# Seryl Amino-acyl tRNA Synthetase (sars-2) in Caenorhabditis elegans

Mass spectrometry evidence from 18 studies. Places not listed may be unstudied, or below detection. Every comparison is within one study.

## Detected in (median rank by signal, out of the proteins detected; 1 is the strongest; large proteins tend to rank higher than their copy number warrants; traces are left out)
whole animal; rank 2100 of 5000 (3 studies, 1600 to 2700)
gonad; rank 1600 of 2500 (1 study)
whole body; rank 2400 of 5100 (5 studies, 780 to 2800)
young adult; rank 2600 of 5200 (2 studies, 1900 to 3200)
larva; rank 2100 of 3300 (1 study)
whole organism; rank 2500 of 4100 (6 studies, 1600 to 3100)